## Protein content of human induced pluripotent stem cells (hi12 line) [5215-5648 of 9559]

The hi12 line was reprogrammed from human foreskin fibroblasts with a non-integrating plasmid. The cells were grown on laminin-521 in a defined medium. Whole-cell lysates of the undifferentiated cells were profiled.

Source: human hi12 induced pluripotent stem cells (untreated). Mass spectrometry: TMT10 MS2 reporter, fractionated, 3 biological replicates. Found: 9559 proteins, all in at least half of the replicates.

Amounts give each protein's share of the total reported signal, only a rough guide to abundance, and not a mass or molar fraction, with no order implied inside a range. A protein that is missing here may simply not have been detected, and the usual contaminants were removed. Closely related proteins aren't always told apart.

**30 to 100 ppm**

| gene | protein id |
| --- | --- |
| ABHD11 | Q8NFV4 |
| ABI2 | Q9NYB9 |
| ABRACL | Q9P1F3 |
| ACAA1 | P09110 |
| ACP2 | P11117 |
| ADPGK | Q9BRR6 |
| AFF1 | P51825 |
| AKT1 | P31749 |
| ALG6 | Q9Y672 |
| ANKRD40 | Q6AI12 |
| AP5Z1 | O43299 |
| APC | P25054 |
| APPL2 | Q8NEU8 |
| APTX | Q7Z2E3 |
| ARHGAP26 | Q9UNA1 |
| ARHGAP32 | A7KAX9 |
| ARHGEF12 | Q9NZN5 |
| ARL8B | Q9NVJ2 |
| ARSK | Q6UWY0 |
| ATF2 | P15336 |
| ATG4C | Q96DT6 |
| ATN1 | P54259 |
| ATOX1 | E5RIM7 |
| ATP6V0C | P27449 |
| BACH1 | O14867 |
| BCS1L | Q9Y276 |
| BICRA | Q9NZM4 |
| BLOC1S2 | Q6QNY1 |
| BMPR1A | P36894 |
| BNC2 | Q6ZN30 |
| BOLA2 | Q9H3K6 |
| BOLA3 | Q53S33 |
| BORCS5 | Q969J3 |
| BPGM | P07738 |
| BRK1 | Q8WUW1 |
| BRMS1L | Q5PSV4 |
| BSDC1 | Q9NW68 |
| C11orf68 | Q9H3H3 |
| C1D | Q13901 |
| C3orf38 | Q5JPI3 |
| C5orf22 | Q49AR2 |
| CACHD1 | Q5VU97 |
| CARMIL2 | Q6F5E8 |
| CCDC152 | Q4G0S7 |
| CCDC22 | O60826 |
| CCDC97 | Q96F63 |
| CCNYL1 | Q8N7R7 |
| CD44 | P16070 |
| CDK18 | Q07002 |
| CDK5 | Q00535 |
| CDKN2AIPNL | Q96HQ2 |
| CENPI | Q92674 |
| CENPM | Q9NSP4 |
| CHN1 | P15882 |
| CHP1 | Q99653 |
| CISD1 | Q9NZ45 |
| CIZ1 | H0Y5D5 |
| CLEC16A | Q2KHT3 |
| CLGN | O14967 |
| CLTCL1 | P53675 |
| CMC2 | Q9NRP2 |
| CMC4 | P56277 |
| COA3 | Q9Y2R0 |
| COMMD6 | Q7Z4G1 |
| COMMD9 | Q9P000 |
| COQ7 | Q99807 |
| COX7C | P15954 |
| CRYM | Q14894 |
| CTSL | P07711 |
| CTTNBP2 | Q8WZ74 |
| CTU2 | Q2VPK5 |
| DCP1A | Q9NPI6 |
| DCTN5 | Q9BTE1 |
| DCUN1D3 | Q8IWE4 |
| DDHD1 | Q8NEL9 |
| DDRGK1 | Q96HY6 |
| DIP2A | Q14689 |
| DNAL1 | Q4LDG9 |
| DNPH1 | O43598 |
| DTWD2 | Q8NBA8 |
| DTX3L | Q8TDB6 |
| DUSP12 | Q9UNI6 |
| EHD2 | Q9NZN4 |
| EI24 | O14681 |
| EIF1AY | O14602 |
| ELMO1 | Q92556 |
| ELP6 | Q0PNE2 |
| ENOSF1 | Q7L5Y1 |
| EPB41L1 | Q9H4G0 |
| ERF | P50548 |
| ERG28 | Q9UKR5 |
| ERI3 | O43414 |
| EXO1 | Q9UQ84 |
| FAAP100 | Q0VG06 |
| FAM193B | Q96PV7 |
| FARS2 | O95363 |
| FAU | P62861 |
| FBXL20 | Q96IG2 |
| FKBP2 | P26885 |
| FKBP7 | Q9Y680 |
| FPGS | Q05932 |
| G6PC3 | Q9BUM1 |
| GABPB1 | Q06547 |
| GABRB3 | P28472 |
| GALE | Q14376 |
| GALNT17 | Q6IS24 |
| GALT | P07902 |
| GEMIN6 | Q8WXD5 |
| GINS2 | Q9Y248 |
| GLI2 | P10070 |
| GNA11 | P29992 |
| GNB4 | Q9HAV0 |
| GPALPP1 | Q8IXQ4 |
| GPBP1 | Q86WP2 |
| GRTP1 | Q5TC63 |
| HABP4 | Q5JVS0 |
| HDAC4 | P56524 |
| HECTD4 | Q9Y4D8 |
| HEXIM1 | O94992 |
| HGH1 | Q9BTY7 |
| HPDL | Q96IR7 |
| HSD11B2 | P80365 |
| ID1 | P41134 |
| IFT56 | A0AVF1 |
| ING4 | Q9UNL4 |
| INS/INS-IGF2 | P01308 |
| INTS5 | Q6P9B9 |
| IQSEC2 | Q5JU85 |
| ITGB4 | P16144 |
| JADE2 | Q9NQC1 |
| JAG1 | P78504 |
| JAK1 | P23458 |
| JTB | O76095 |
| KAT14 | Q9H8E8 |
| KAT6A | Q92794 |
| KBTBD2 | Q8IY47 |
| KBTBD4 | Q9NVX7 |
| KCTD5 | Q9NXV2 |
| KDM4B | O94953 |
| KIF17 | Q9P2E2 |
| LDHD | Q86WU2 |
| LDLRAP1 | Q5SW96 |
| LMF2 | Q9BU23 |
| LNPEP | Q9UIQ6 |
| LRRC1 | Q9BTT6 |
| LZTS2 | Q9BRK4 |
| MACROD1 | Q9BQ69 |
| MAFG | O15525 |
| MAGI2 | Q86UL8 |
| MAPK8IP3 | Q9UPT6 |
| MAPKAPK5 | Q8IW41 |
| MARCHF7 | Q9H992 |
| MED25 | Q71SY5 |
| MET | P08581 |
| METTL25 | Q8N6Q8 |
| METTL9 | Q9H1A3 |
| MIS12 | Q9H081 |
| MMGT1 | Q8N4V1 |
| MMTAG2 | Q9BU76 |
| MND1 | Q9BWT6 |
| MPG | P29372 |
| MPHOSPH6 | Q99547 |
| MRPL32 | Q9BYC8 |
| MRPL4 | Q9BYD3 |
| MRPL52 | Q86TS9 |
| MRPS21 | P82921 |
| MSANTD2 | Q6P1R3 |
| MT1E | P04732 |
| MTFP1 | Q9UDX5 |
| MTMR3 | Q13615 |
| MTNAP1 | Q9BSJ5 |
| NAA40 | Q86UY6 |
| NABP2 | Q9BQ15 |
| NADK2 | Q4G0N4 |
| NAGLU | P54802 |
| NAT1 | P18440 |
| NCOA4 | Q13772 |
| NDUFA11 | Q86Y39 |
| NDUFA5 | Q16718 |
| NDUFB4 | O95168 |
| NDUFB8 | O95169 |
| NECAP2 | Q9NVZ3 |
| NET1 | Q7Z628 |
| NKAP | Q8N5F7 |
| NMT2 | O60551 |
| NOPCHAP1 | Q8N5I9 |
| NOTCH1 | P46531 |
| NR2F6 | P10588 |
| NR6A1 | Q15406 |
| NRK | Q7Z2Y5 |
| NRXN1 | Q9ULB1 |
| NT5C3B | Q969T7 |
| NUCB2 | P80303 |
| NUDT15 | Q9NV35 |
| NUDT16 | Q96DE0 |
| NUDT4B | A0A024RBG1 |
| NUS1 | Q96E22 |
| OIP5 | O43482 |
| OLFM2 | O95897 |
| ORMDL2 | Q53FV1 |
| OSTM1 | Q86WC4 |
| PAAT | Q9H8K7 |
| PALB2 | Q86YC2 |
| PANK2 | Q9BZ23 |
| PARL | Q9H300 |
| PARP4 | Q9UKK3 |
| PARVB | Q9HBI1 |
| PCIF1 | Q9H4Z3 |
| PCNT | O95613 |
| PDK1 | Q15118 |
| PEX13 | Q92968 |
| PEX3 | P56589 |
| PHACTR2 | O75167 |
| PIGU | Q9H490 |
| PLCB4 | Q15147 |
| PLEKHF1 | Q96S99 |
| PLEKHG2 | Q9H7P9 |
| PLEKHG4B | Q96PX9 |
| PMEL | P40967 |
| PMF1 | Q6P1K2 |
| POP4 | O95707 |
| POSTN | Q15063 |
| PPM1F | P49593 |
| PPP1R9B | Q96SB3 |
| PPP2R2D | Q66LE6 |
| PPP6R2 | O75170 |
| PRKAB1 | Q9Y478 |
| PRKAB2 | O43741 |
| PRKD1 | F8WBA3 |
| PRMT7 | Q9NVM4 |
| PRPSAP1 | Q14558 |
| PRR5-ARHGAP8 | B1AHC3 |
| PSMB8 | P28062 |
| PTPRJ | Q12913 |
| PTRHD1 | Q6GMV3 |
| PURA | Q00577 |
| QPCTL | Q9NXS2 |
| QSOX1 | O00391 |
| R3HCC1L | Q7Z5L2 |
| RAB24 | Q969Q5 |
| RAB5B | P61020 |
| RABEPK | Q7Z6M1 |
| RAP1A | P62834 |
| RASSF2 | P50749 |
| RAVER2 | Q9HCJ3 |
| RBBP9 | O75884 |
| RBCK1 | Q9BYM8 |
| RBM41 | Q96IZ5 |
| RBMXL1 | Q96E39 |
| RCBTB1 | Q8NDN9 |
| RDH13 | Q8NBN7 |
| RFWD3 | Q6PCD5 |
| RIC1 | Q4ADV7 |
| RIMKLB | Q9ULI2 |
| RMND1 | Q9NWS8 |
| RNASEH2C | Q8TDP1 |
| RNF169 | Q8NCN4 |
| RNPC3 | Q96LT9 |
| RUNX1T1 | Q06455 |
| RWDD4 | Q6NW29 |
| S100A13 | Q99584 |
| SALL1 | Q9NSC2 |
| SALL3 | Q9BXA9 |
| SAV1 | Q9H4B6 |
| SBF2 | Q86WG5 |
| SCAP | Q12770 |
| SDC1 | P18827 |
| SDHC | Q99643 |
| SEPTIN6 | Q14141 |
| SGTB | Q96EQ0 |
| SHCBP1 | Q8NEM2 |
| SIPA1L3 | O60292 |
| SIRT3 | E9PN58 |
| SLC19A1 | P41440 |
| SLC25A19 | Q9HC21 |
| SLC25A4 | P12235 |
| SLC30A7 | Q8NEW0 |
| SLC35B2 | Q8TB61 |
| SLC39A6 | Q13433 |
| SLC5A3 | P53794 |
| SLC6A6 | P31641 |
| SLFN5 | Q08AF3 |
| SMYD4 | Q8IYR2 |
| SNAPIN | O95295 |
| SOWAHC | Q53LP3 |
| SOX4 | Q06945 |
| SP4 | Q02446 |
| SPCS1 | Q9Y6A9 |
| SPG21 | Q9NZD8 |
| SRA1 | Q9HD15 |
| ST14 | Q9Y5Y6 |
| STIL | Q15468 |
| STK11IP | Q8N1F8 |
| SULT1A4/SULT1A3 | P0DMN0 |
| SUV39H2 | Q9H5I1 |
| SVBP | Q8N300 |
| SYNGR2 | O43760 |
| TACC1 | O75410 |
| TAF1B | Q53T94 |
| TAP2 | Q03519 |
| TBL1X/TBL1Y | O60907 |
| TCEAL3/TCEAL6 | Q969E4 |
| TCF12 | Q99081 |
| TET1 | Q8NFU7 |
| THY1 | P04216 |
| TMED1 | Q13445 |
| TMEM201 | Q5SNT2 |
| TMEM33 | P57088 |
| TMLHE | Q9NVH6 |
| TMSB4X | P62328 |
| TMT1B | Q6UX53 |
| TNFRSF8 | P28908 |
| TOM1 | O60784 |
| TOMM22 | Q9NS69 |
| TPRN | Q4KMQ1 |
| TRAF4 | Q9BUZ4 |
| TRAF7 | Q6Q0C0 |
| TRIM36 | Q9NQ86 |
| TRIM6-TRIM34 | B2RNG4 |
| TRMT10A | Q8TBZ6 |
| TRMT61B | Q9BVS5 |
| TRPT1 | Q86TN4 |
| TSC22D1 | Q15714 |
| TSHZ3 | Q63HK5 |
| TSPYL1 | Q9H0U9 |
| TSTD2 | Q5T7W7 |
| TTC13 | Q8NBP0 |
| TUBGCP4 | Q9UGJ1 |
| TUFT1 | Q9NNX1 |
| TYRO3 | Q06418 |
| UBE2A | P49459 |
| UBE2L6 | O14933 |
| UGT3A2 | Q3SY77 |
| USP1 | O94782 |
| VAMP8 | Q9BV40 |
| VPS26C | O14972 |
| WASF1 | Q92558 |
| WASHC2C | Q9Y4E1 |
| WWC3 | Q9ULE0 |
| WWP1 | Q9H0M0 |
| XPNPEP3 | Q9NQH7 |
| ZCCHC4 | Q9H5U6 |
| ZFP36L2 | P47974 |
| ZFYVE21 | Q9BQ24 |
| ZIC2 | O95409 |
| ZIC3/ZIC1 | O60481 |
| ZMIZ1 | Q9ULJ6 |
| ZNF592 | Q92610 |
| ZNF655 | Q8N720 |
| ZNF724 | A8MTY0 |
| ZYG11B | Q9C0D3 |

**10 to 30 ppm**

| symbol | protein id |
| --- | --- |
| AP4E1 | Q9UPM8 |
| ARK2N | Q96B23 |
| ARNT | P27540 |
| ATG101 | Q9BSB4 |
| ATG14 | Q6ZNE5 |
| ATG4B | Q9Y4P1 |
| CCDC127 | Q96BQ5 |
| CCNDBP1 | O95273 |
| CCNL1 | Q9UK58 |
| CDR2L | Q86X02 |
| CHFR | Q96EP1 |
| CHMP6 | Q96FZ7 |
| CNNM3 | Q8NE01 |
| CRELD1 | Q96HD1 |
| DERPC | P0CG12 |
| DES | P17661 |
| DNM1 | Q05193 |
| DOHH | Q9BU89 |
| E2F5 | Q15329 |
| EML3 | Q32P44 |
| EPB41L4B | Q9H329 |
| FAM83B | Q5T0W9 |
| FKBP14 | Q9NWM8 |
| GATD1 | Q8NB37 |
| GCAT | O75600 |
| GK/GK3 | P32189 |
| GLCCI1 | Q86VQ1 |
| GSK3A | P49840 |
| ITGA1 | P56199 |
| JMJD6 | Q6NYC1 |
| KANSL1 | Q7Z3B3 |
| KGD4 | P82909 |
| KLHL26 | Q53HC5 |
| KLHL4 | Q9C0H6 |
| KRAS | P01116 |
| LRIG2 | O94898 |
| MACO1 | Q8N5G2 |
| MAN1A1 | P33908 |
| MLLT10 | P55197 |
| MRPS11 | P82912 |
| MSRA | Q9UJ68 |
| MT1F | P04733 |
| NARS | K7ENF0 |
| NHEJ1 | Q9H9Q4 |
| NINL | Q9Y2I6 |
| P3H4 | Q92791 |
| PDSS2 | Q86YH6 |
| PHF2 | O75151 |
| PIK3C2B | O00750 |
| PLCG2 | P16885 |
| PLEKHA1 | Q9HB21 |
| POP7 | O75817 |
| PRXL2B | Q8TBF2 |
| PTDSS1 | P48651 |
| PTN | P21246 |
| RAB19 | A4D1S5 |
| RAB21 | Q9UL25 |
| RAD23A | P54725 |
| RAP2C | Q9Y3L5 |
| SAMD1 | Q6SPF0 |
| SEPTIN8 | Q92599 |
| SLC25A15 | Q9Y619 |
| SLC6A8 | P48029 |
| SOX3 | P41225 |
| SPICE1 | Q8N0Z3 |
| STK25 | O00506 |
| SUOX | P51687 |
| TAF12 | Q16514 |
| TGFBRAP1 | Q8WUH2 |
| TMEM181 | Q9P2C4 |
| TMEM205 | Q6UW68 |
| TOR1B | O14657 |
| TRAM1 | Q15629 |
| TSEN2 | Q8NCE0 |
| TSR3 | Q9UJK0 |
| TSSC4 | Q9Y5U2 |
| USE1 | Q9NZ43 |
| USP42 | Q9H9J4 |
| USP54 | Q70EL1 |
| UXT | Q9UBK9 |
| ZNF512B | Q96KM6 |
| ZNF629 | Q9UEG4 |
| ZNF845 | Q96IR2 |